# Pseudomonas aeruginosa PA0047 Lipoprotein

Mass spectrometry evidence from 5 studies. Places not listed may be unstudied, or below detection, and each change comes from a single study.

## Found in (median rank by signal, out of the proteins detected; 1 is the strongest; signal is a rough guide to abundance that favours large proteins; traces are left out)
- intracellular in epithelial cells (Pseudomonas aeruginosa with Homo sapiens) | no. 1100 of 4200 (1 study)
- cultured cells (Pseudomonas aeruginosa with Pseudomonas phage WCHPA-P1) | no. 1500 of 3400 (1 study)
- cultured cells | no. 1500 of 2600 (3 studies, 470 to 1800)
- cultured cells (Pseudomonas aeruginosa with Pseudomonas phage phiKZ) | no. 1900 of 3000 (2 studies, 1900 to 2000)

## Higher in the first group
- carbenicillin (4 h) vs untreated 4 h control [Pseudomonas aeruginosa clinical isolate LESB58 grown in cation-adjusted Mueller-Hinton broth]: 9.4-fold (n=4)